# Maf1 Repressor of RNA polymerase III transcription MAF1 homolog, Mus musculus

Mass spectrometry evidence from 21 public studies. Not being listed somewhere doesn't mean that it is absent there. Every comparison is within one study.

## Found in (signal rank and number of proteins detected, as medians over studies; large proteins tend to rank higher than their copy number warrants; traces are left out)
  ML-1 cells | #4300 of 7000 (1 study)
  CD4+ T cells | #4100 of 6500 (2 studies, 3500 to 4700)
  microglia | #4900 of 7200 (2 studies, 4700 to 5100)
  testis | #5700 of 9600 (2 studies, 4900 to 6600)
  embryonic fibroblasts | #6100 of 8800 (1 study)

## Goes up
  rapamycin vs no rapamycin, both with anti-IgM + anti-CD40 + IL-4 [primary B cells from mouse lymph nodes, activated in culture]: 6.5x (n=3)

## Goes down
  activated vs naive [primary B cells from mouse lymph nodes]: 3.6x (n=3)
  LPS and IL-4 (24 h) vs naive [CD19+ B cells sorted from lymph nodes of adult C57BL/6 mice]: 2.3x (n=3)
  anti-CD40 + IL-4 (40 h) vs naive [B cells purified from lymph nodes of adult C57BL/6 mice]: 1.8x (n=3)
  anti-IgM + anti-CD40 (40 h) vs naive [B cells purified from lymph nodes of adult C57BL/6 mice]: 2.9x (n=3)
  anti-IgM + anti-CD40 + IL-4 (40 h) vs naive [B cells purified from lymph nodes of adult C57BL/6 mice]: 2.7x (n=3)
  anti-IgM + IL-4 (40 h) vs naive [B cells purified from lymph nodes of adult C57BL/6 mice]: 2.1x (n=3)
  CD3/CD28 activation for 48 h vs non-stimulated, empty vector [primary CD4+ T cells from mice transduced with an empty vector]: 1.7x (n=4)
  CD3/CD28 stimulation for 48 h vs not stimulated, Foxk1 knockout [CD8+ T cells from wild-type mice]: 1.9x (n=4)
  6-AN/Cys@ZIF-8 (24 h) vs untreated [mouse Hepa1-6 hepatoma cells]: 1.8x (n=4)
  LPS (24 h) vs untreated, in wild type cells [immortalized adult-derived mouse microglial (IMG) cells]: 1.9x (n=3)
  LPS (24 h) vs untreated, in Kdm5b knockout cells [immortalized adult-derived mouse microglial (IMG) cells]: 1.8x (n=3)

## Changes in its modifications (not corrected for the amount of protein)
  S60 phosphorylation (Q9D0U6): JAK2 V617F vs wild-type JAK2, both untreated [mouse Ba/F3 pro-B cells expressing JAK2]: 3.7x higher (n=4)
  S60 phosphorylation (UID107884): 1 Gy X-rays vs unirradiated, 5 min after irradiation [mouse IB10 embryonic stem cells]: 1.5x higher (n=6)
  S75 phosphorylation (Q9D0U6): BCNU and auranofin (2 h) vs untreated, both stimulated with insulin [3T3-L1 adipocytes differentiated in culture from fibroblasts]: 2.1x lower (n=4)
  S75 phosphorylation (Q9D0U6): insulin stimulation vs no insulin, both untreated [3T3-L1 adipocytes differentiated in culture from fibroblasts]: 5.8x higher (n=4)
  S75 phosphorylation (Q9D0U6): insulin (100 nM, 10 min) vs no insulin, in control cells [mouse 3T3-L1 adipocytes differentiated in culture]: 12x higher (n=6)
  S75 phosphorylation (Q9D0U6): insulin (100 nM, 10 min) vs no insulin, in chronic insulin-treated cells [mouse 3T3-L1 adipocytes differentiated in culture]: 14x higher (n=4)
  S75 phosphorylation (Q9D0U6): insulin (100 nM, 10 min) vs no insulin, in dexamethasone-treated cells [mouse 3T3-L1 adipocytes differentiated in culture]: 6.8x higher (n=4)
  S75 phosphorylation (Q9D0U6): insulin (100 nM, 10 min) vs no insulin, in TNF-treated cells [mouse 3T3-L1 adipocytes differentiated in culture]: 13x higher (n=4); this study has 3 more such comparisons
  S75 phosphorylation (Q9D0U6): HBSS starvation (1 h) vs fed DMEM, in ULK1-re-expressing cells [ULK1/ULK2 double knockout mouse embryonic fibroblasts]: 5.2x lower (n=5)
  S75 phosphorylation (Q9D0U6): 6 h of epiblast-like cell induction vs untreated [mouse embryonic stem cells (E14TG2a) differentiated towards epiblast-like cells]: quantified only in 6 h (n=4)
  S75 phosphorylation (Q9D0U6): 450 mOsm/l medium vs 350 mOsm/l control, both at 37 °C [quiescent primary lung fibroblasts from mice, grown to confluence in culture]: 1.3x higher (n=2)
  S75 phosphorylation (Q9D0U6): BVD-523 vs no inhibitor, Erk1 R84S, day 3 [mouse NIH3T3 cell clones stably expressing human Erk1]: 1.8x lower (n=3)
  S82 phosphorylation (Q9D0U6): day 3 vs day 1 after plating, wild-type Erk1 [mouse NIH3T3 cell clones stably expressing human Erk1]: 2.1x lower (n=3)
  T64 phosphorylation (Q9D0U6): insulin (100 nM, 10 min) vs no insulin, in control cells [mouse 3T3-L1 adipocytes differentiated in culture]: 11x higher (n=6)